**kdgA1, 2-dehydro-3-deoxy-phosphogluconate aldolase, bacterial-type in Haloferax volcanii**

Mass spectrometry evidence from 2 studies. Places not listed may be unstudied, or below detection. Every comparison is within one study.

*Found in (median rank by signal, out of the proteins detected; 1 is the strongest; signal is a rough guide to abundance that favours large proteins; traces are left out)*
* cultured cells  rank 420 of 2200 (1 study)

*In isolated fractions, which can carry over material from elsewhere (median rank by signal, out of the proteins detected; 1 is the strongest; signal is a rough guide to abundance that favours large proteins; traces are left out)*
* cultured cells, membranes  rank 530 of 2200 (1 study)
* cultured cells, soluble fraction  rank 580 of 2200 (1 study)